Alpha-defensin 20 (Defa20) in Mus musculus

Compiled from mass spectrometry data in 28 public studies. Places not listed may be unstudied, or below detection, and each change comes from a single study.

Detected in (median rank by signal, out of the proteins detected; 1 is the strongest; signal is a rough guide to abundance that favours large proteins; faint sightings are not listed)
  Paneth cells (Mus musculus with Salmonella enterica); rank 8 of 4600 (1 study)
  small intestine epithelium; rank 11 of 4200 (2 studies, 6 to 16)
  Paneth cells; rank 15 of 4600 (1 study)
  small intestine; rank 35 of 6900 (1 study)
  ileum; rank 32 of 3600 (2 studies, 19 to 46)
  ileum (Mus musculus with Schistosoma mansoni); rank 26 of 1100 (1 study)
  feces; rank 56 of 990 (1 study)
  jejunum; rank 240 of 5400 (3 studies, 10 to 1100)
  feces (microbial community with Mus musculus); rank 150 of 750 (1 study)
  cecal contents (microbial community with Mus musculus); rank 230 of 1800 (1 study)
  feces (Mus musculus with microbial community); rank 77 of 170 (1 study)
  cecum; rank 420 of 4200 (1 study)
  intestine; rank 800 of 7600 (3 studies, 39 to 3000)
  intestinal organoids; rank 680 of 4600 (3 studies, 250 to 1300)
  intestinal crypts; rank 1200 of 3800 (2 studies, 160 to 2300)
  distal colon; rank 2100 of 6000 (1 study)
  liver; rank 3800 of 6600 (5 studies, 1700 to 6000)

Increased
  adenine-induced chronic kidney disease vs control diet, both vehicle-treated [tibial bone marrow of adult male C57BL/6JCrl mice]: 1.5× (n=5)
  2'-fucosyllactose supplementation vs none, both on a high-fat diet [faeces of mice]: 4.3× (n=9)
  4 weeks vs 1 week of age [kidney of C57BL/6J mice]: quantified only in 4 weeks (n=10)
  Apc/Smad4 intestinal cancer cachexia vs wild-type littermates, females [liver of C57BL/6N-background mice]: 1.4× (n=2)

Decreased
  high-fat diet vs control diet [faeces of mice]: 3.1× (n=9)
  Schistosoma mansoni infection (7 weeks) vs uninfected [paraffin-embedded ileum of female C57BL/6 mice]: 3.2× (n=3)
  alcohol-containing diet vs pair-fed control diet [laser-microdissected crypts of the ileum of adult C57BL mice]: 5.3× (n=7)
  4-OHT-induced Cdk8 deletion (Cdk8/19 knockout) vs ethanol vehicle [small intestinal organoids from VillinCreER T2 Cdk8 flox/flox Cdk19 knockout mice]: 2.9× (n=3)
  CDAHFD vs regular chow [liver of mice]: 1.9× (n=6)
  24 h 2D culture of primary hepatocytes vs whole liver [primary hepatocytes isolated from liver of adult male C57BL/6NTac mice and 2D-cultured vs liver of adult male C57BL/6NTac mice]: quantified only in Liver (n=8)

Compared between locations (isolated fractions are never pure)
  villi vs crypts, both pair-fed [Mus musculus]: 21× lower (n=7)
  Lgr5-high cells vs Lgr5-low cells [Mus musculus]: 1.6× higher (n=12)